Saccharomyces cerevisiae Serine/threonine-protein kinase STE20 (STE20)

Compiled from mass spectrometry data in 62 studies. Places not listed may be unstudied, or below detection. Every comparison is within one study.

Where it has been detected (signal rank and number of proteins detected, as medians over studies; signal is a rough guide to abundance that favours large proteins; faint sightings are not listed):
colonies — rank 1200 of 2500 (1 study)
cultured cells — rank 1500 of 3500 (53 studies, middle half 1200 to 1900)

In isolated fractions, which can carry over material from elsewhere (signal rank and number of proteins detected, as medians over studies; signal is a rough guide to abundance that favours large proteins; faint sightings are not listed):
cultured cells, crude membranes — rank 720 of 3500 (1 study)
cultured cells, 78,000 g pellet — rank 680 of 2800 (1 study)
cultured cells, chromatin — rank 1100 of 4000 (1 study)

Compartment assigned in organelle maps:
cytosol — yeast cells

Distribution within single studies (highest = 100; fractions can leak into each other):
fractions of cultured cells: 30 kDa filter retentate 100, 50 kDa filter retentate 77, 100 kDa filter retentate 30
fractions of cultured cells: 78,000 g pellet 100, cytosol 44, 24,000 g pellet 40, 12,000 g pellet 33, down to 3,000 g pellet 13

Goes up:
37 °C vs 23 °C in wild type — mitochondria isolated from Saccharomyces cerevisiae YPH499 cells — 1.9x (n=4)

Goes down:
46 °C for 30 min vs 25 °C — soluble fraction of Saccharomyces cerevisiae cultures — 3.5x (n=3)
NatB catalytic subunit (naa20) knockout vs wild type, both in synthetic complete medium at 30 °C — BY4741 yeast cells — 1.6x (n=4)

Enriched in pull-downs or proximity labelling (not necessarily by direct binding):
GFP-Sgt1 pull-down vs GFP alone, at 30 °C — anti-GFP pull-downs from Saccharomyces cerevisiae cells expressing GFP or GFP-Sgt1 — 2.4x (n=4)
GFP-Sgt1 pull-down vs GFP alone, after heat shock at 42 °C for 30 min — anti-GFP pull-downs from Saccharomyces cerevisiae cells expressing GFP or GFP-Sgt1 — 2.3x (n=4)
Prp43-TAP pull-down vs untagged control pull-down — TAP pull-downs from Saccharomyces cerevisiae BY4741 cells grown in YPD — 3.5x (n=4)

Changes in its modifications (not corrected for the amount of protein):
S169 phosphorylation (Q03497): 8 days of starvation vs exponential growth, both untreated — Saccharomyces cerevisiae cells grown in SD medium — 2.1x lower (n=3)
S169 phosphorylation (Q03497): starvation vs exponential growth — Saccharomyces cerevisiae BY4741 cells — 2.2x lower (n=2)
S192 phosphorylation (Q03497): starvation vs exponential growth — Saccharomyces cerevisiae BY4741 cells — 2.8x lower (n=2)
S195 phosphorylation (Q03497): 8 days of starvation vs exponential growth, both untreated — Saccharomyces cerevisiae cells grown in SD medium — 4.2x higher (n=3)
S195 phosphorylation (Q03497): starvation vs exponential growth — Saccharomyces cerevisiae BY4741 cells — 2x higher (n=2)
S206 phosphorylation (Q03497): heat shock vs exponential growth, both untreated — Saccharomyces cerevisiae cells grown in SD medium — quantified only in heat shock untreated (n=3)
S206 phosphorylation (Q03497): nitrogen starvation vs exponential growth, wild type — Saccharomyces cerevisiae wild-type cells grown in synthetic dextrose complete medium — 2.7x lower (n=6)
S211 phosphorylation (Q03497): starvation vs exponential growth — Saccharomyces cerevisiae BY4741 cells — quantified only in Exponential (n=2)
S22 phosphorylation (Q03497): nitrogen starvation vs exponential growth, wild type — Saccharomyces cerevisiae wild-type cells grown in synthetic dextrose complete medium — 3.3x higher (n=6)
S224 phosphorylation (Q03497): rim15 deletion vs wild type, both treated with rapamycin for 1 h — Saccharomyces cerevisiae cells grown in synthetic dextrose complete medium — 2.2x lower (n=3)
S224 phosphorylation (Q03497): nitrogen starvation vs exponential growth, wild type — Saccharomyces cerevisiae wild-type cells grown in synthetic dextrose complete medium — 2.7x lower (n=6)
S224 phosphorylation (Q03497): starvation vs exponential growth — Saccharomyces cerevisiae BY4741 cells — 6.7x lower (n=2)
S230 phosphorylation (Q03497): nitrogen starvation vs exponential growth, wild type — Saccharomyces cerevisiae wild-type cells grown in synthetic dextrose complete medium — 1.8x lower (n=6)
S283 phosphorylation (Q03497): nitrogen starvation vs exponential growth, wild type — Saccharomyces cerevisiae wild-type cells grown in synthetic dextrose complete medium — 3.1x lower (n=6)
S289 phosphorylation (Q03497): nitrogen starvation vs exponential growth, wild type — Saccharomyces cerevisiae wild-type cells grown in synthetic dextrose complete medium — 2.2x lower (n=6)
S291 phosphorylation (Q03497): rim15 deletion vs wild type, both treated with rapamycin for 1 h — Saccharomyces cerevisiae cells grown in synthetic dextrose complete medium — 1.9x higher (n=3)
S291 phosphorylation (Q03497): rapamycin for 1 h vs untreated, in npr1 deletion cells — Saccharomyces cerevisiae cells grown in synthetic dextrose complete medium — 1.9x lower (n=3)
S291 phosphorylation (Q03497): nitrogen starvation vs exponential growth, wild type — Saccharomyces cerevisiae wild-type cells grown in synthetic dextrose complete medium — 3.1x lower (n=6)
S313 phosphorylation (Q03497): nocodazole mitotic arrest (90 min) vs early S-phase (30 min) after release from G1 — W303 Saccharomyces cerevisiae cells synchronized in G1 with alpha factor and released — 1.5x higher (n=3)
S338 phosphorylation (Q03497): rapamycin for 1 h vs untreated, in npr1 deletion cells — Saccharomyces cerevisiae cells grown in synthetic dextrose complete medium — 1.7x lower (n=3)
S451 phosphorylation (Q03497): nitrogen starvation vs exponential growth, wild type — Saccharomyces cerevisiae wild-type cells grown in synthetic dextrose complete medium — 1.6x lower (n=6)
S456 phosphorylation (Q03497): rapamycin for 1 h vs untreated, in npr1 deletion cells — Saccharomyces cerevisiae cells grown in synthetic dextrose complete medium — 1.5x higher (n=3)
S456 phosphorylation (Q03497): nitrogen starvation vs exponential growth, wild type — Saccharomyces cerevisiae wild-type cells grown in synthetic dextrose complete medium — 2.1x higher (n=6)
S486 phosphorylation (Q03497): nitrogen starvation vs exponential growth, wild type — Saccharomyces cerevisiae wild-type cells grown in synthetic dextrose complete medium — 1.5x lower (n=6)
S492 phosphorylation (Q03497): rapamycin for 1 h vs untreated, in npr1 deletion cells — Saccharomyces cerevisiae cells grown in synthetic dextrose complete medium — 1.5x higher (n=3)
S492 phosphorylation (Q03497): nitrogen starvation vs exponential growth, wild type — Saccharomyces cerevisiae wild-type cells grown in synthetic dextrose complete medium — 2.8x higher (n=6)
S497 phosphorylation (Q03497): nocodazole mitotic arrest (90 min) vs early S-phase (30 min) after release from G1 — W303 Saccharomyces cerevisiae cells synchronized in G1 with alpha factor and released — 2.7x higher (n=3)
S502 phosphorylation (Q03497): 8 days of starvation vs exponential growth, both untreated — Saccharomyces cerevisiae cells grown in SD medium — quantified only in exponential untreated (n=3)
S502 phosphorylation (Q03497): starvation vs exponential growth — Saccharomyces cerevisiae BY4741 cells — quantified only in Exponential (n=2)
S517 phosphorylation (Q03497): 8 days of starvation vs exponential growth, both untreated — Saccharomyces cerevisiae cells grown in SD medium — quantified only in exponential untreated (n=3)
S547 phosphorylation (Q03497): 8 days of starvation vs exponential growth, both untreated — Saccharomyces cerevisiae cells grown in SD medium — 7.1x lower (n=3)
S547 phosphorylation (Q03497): heat shock vs exponential growth, both untreated — Saccharomyces cerevisiae cells grown in SD medium — 2x lower (n=3)
S547 phosphorylation (Q03497): nitrogen starvation vs exponential growth, wild type — Saccharomyces cerevisiae wild-type cells grown in synthetic dextrose complete medium — 1.6x higher (n=6)
S547 phosphorylation (Q03497): starvation vs exponential growth — Saccharomyces cerevisiae BY4741 cells — 12x lower (n=2)
S562 phosphorylation (Q03497): PKA inhibitor vs untreated, in exponential growth — Saccharomyces cerevisiae cells grown in SD medium — 2.4x lower (n=3)
S562 phosphorylation (Q03497): 8 days of starvation vs exponential growth, both untreated — Saccharomyces cerevisiae cells grown in SD medium — 39x lower (n=3)
S562 phosphorylation (Q03497): heat shock vs exponential growth, both untreated — Saccharomyces cerevisiae cells grown in SD medium — 3.2x lower (n=3)
S576 phosphorylation (Q03497): rapamycin for 1 h vs untreated, in npr1 deletion cells — Saccharomyces cerevisiae cells grown in synthetic dextrose complete medium — 1.5x lower (n=3)
S576 phosphorylation (Q03497): PKA inhibitor vs untreated, in exponential growth — Saccharomyces cerevisiae cells grown in SD medium — 3.9x lower (n=3)
S576 phosphorylation (Q03497): heat shock vs exponential growth, both untreated — Saccharomyces cerevisiae cells grown in SD medium — 8.6x lower (n=3)
S585 phosphorylation (Q03497): 8 days of starvation vs exponential growth, both untreated — Saccharomyces cerevisiae cells grown in SD medium — 5.9x lower (n=3)
S924 phosphorylation (Q03497): starvation vs exponential growth — Saccharomyces cerevisiae BY4741 cells — 3.8x higher (n=2)
S99 phosphorylation (Q03497): nitrogen starvation vs exponential growth, wild type — Saccharomyces cerevisiae wild-type cells grown in synthetic dextrose complete medium — 1.6x lower (n=6)
T172 phosphorylation (Q03497): 8 days of starvation vs exponential growth, both untreated — Saccharomyces cerevisiae cells grown in SD medium — quantified only in exponential untreated (n=3)
T172 phosphorylation (Q03497): starvation vs exponential growth — Saccharomyces cerevisiae BY4741 cells — 3.9x lower (n=2)
T203 phosphorylation (Q03497): 8 days of starvation vs exponential growth, both untreated — Saccharomyces cerevisiae cells grown in SD medium — 1.8x higher (n=3)
T203 phosphorylation (Q03497): starvation vs exponential growth — Saccharomyces cerevisiae BY4741 cells — 9.6x lower (n=2)
T207 phosphorylation (Q03497): 8 days of starvation vs exponential growth, both untreated — Saccharomyces cerevisiae cells grown in SD medium — 3.2x higher (n=3)
T207 phosphorylation (Q03497): starvation vs exponential growth — Saccharomyces cerevisiae BY4741 cells — quantified only in Exponential (n=2)
T216 phosphorylation (Q03497): nitrogen starvation vs exponential growth, wild type — Saccharomyces cerevisiae wild-type cells grown in synthetic dextrose complete medium — 1.5x lower (n=6)
T218 phosphorylation (Q03497): PKA inhibitor vs untreated, in exponential growth — Saccharomyces cerevisiae cells grown in SD medium — 6x lower (n=3)
T218 phosphorylation (Q03497): 8 days of starvation vs exponential growth, both untreated — Saccharomyces cerevisiae cells grown in SD medium — 8.4x lower (n=3)
T218 phosphorylation (Q03497): heat shock vs exponential growth, both untreated — Saccharomyces cerevisiae cells grown in SD medium — 5x lower (n=3)
T218 phosphorylation (Q03497): nitrogen starvation vs exponential growth, wild type — Saccharomyces cerevisiae wild-type cells grown in synthetic dextrose complete medium — 1.8x lower (n=6)
T218 phosphorylation (Q03497): starvation vs exponential growth — Saccharomyces cerevisiae BY4741 cells — quantified only in Exponential (n=2)
T339 phosphorylation (Q03497): nitrogen starvation vs exponential growth, wild type — Saccharomyces cerevisiae wild-type cells grown in synthetic dextrose complete medium — 3.6x higher (n=6)
T423 phosphorylation (Q03497): starvation vs exponential growth — Saccharomyces cerevisiae BY4741 cells — quantified only in Exponential (n=2)
T448 phosphorylation (Q03497): nitrogen starvation vs exponential growth, wild type — Saccharomyces cerevisiae wild-type cells grown in synthetic dextrose complete medium — 1.7x lower (n=6)
T47 phosphorylation (Q03497): nitrogen starvation vs exponential growth, wild type — Saccharomyces cerevisiae wild-type cells grown in synthetic dextrose complete medium — 2x lower (n=6)
T511 phosphorylation (Q03497): nitrogen starvation vs exponential growth, wild type — Saccharomyces cerevisiae wild-type cells grown in synthetic dextrose complete medium — 1.7x lower (n=6)
T512 phosphorylation (Q03497): 8 days of starvation vs exponential growth, both untreated — Saccharomyces cerevisiae cells grown in SD medium — quantified only in exponential untreated (n=3)
T512 phosphorylation (Q03497): nitrogen starvation vs exponential growth, wild type — Saccharomyces cerevisiae wild-type cells grown in synthetic dextrose complete medium — 2.4x lower (n=6)
T528 phosphorylation (Q03497): starvation vs exponential growth — Saccharomyces cerevisiae BY4741 cells — 4.8x lower (n=2)
T546 phosphorylation (Q03497): heat shock vs exponential growth, both untreated — Saccharomyces cerevisiae cells grown in SD medium — 3.7x lower (n=3)
T546 phosphorylation (Q03497): nitrogen starvation vs exponential growth, wild type — Saccharomyces cerevisiae wild-type cells grown in synthetic dextrose complete medium — 1.6x higher (n=6)
T555 phosphorylation (Q03497): PKA inhibitor vs untreated, in exponential growth — Saccharomyces cerevisiae cells grown in SD medium — 5.6x lower (n=3)
T555 phosphorylation (Q03497): 8 days of starvation vs exponential growth, both untreated — Saccharomyces cerevisiae cells grown in SD medium — 6.7x lower (n=3)
T555 phosphorylation (Q03497): heat shock vs exponential growth, both untreated — Saccharomyces cerevisiae cells grown in SD medium — 6.3x lower (n=3)
T555 phosphorylation (Q03497): nitrogen starvation vs exponential growth, wild type — Saccharomyces cerevisiae wild-type cells grown in synthetic dextrose complete medium — 1.6x lower (n=6)
T555 phosphorylation (Q03497): starvation vs exponential growth — Saccharomyces cerevisiae BY4741 cells — quantified only in Exponential (n=2)
T573 phosphorylation (Q03497): PKA inhibitor vs untreated, in exponential growth — Saccharomyces cerevisiae cells grown in SD medium — 3.4x lower (n=3)
T573 phosphorylation (Q03497): 8 days of starvation vs exponential growth, both untreated — Saccharomyces cerevisiae cells grown in SD medium — 11x lower (n=3)
T573 phosphorylation (Q03497): heat shock vs exponential growth, both untreated — Saccharomyces cerevisiae cells grown in SD medium — 4.5x lower (n=3)
T573 phosphorylation (Q03497): starvation vs exponential growth — Saccharomyces cerevisiae BY4741 cells — quantified only in Exponential (n=2)
T773 phosphorylation (Q03497): rapamycin for 1 h vs untreated, in npr1 deletion cells — Saccharomyces cerevisiae cells grown in synthetic dextrose complete medium — 1.7x lower (n=3)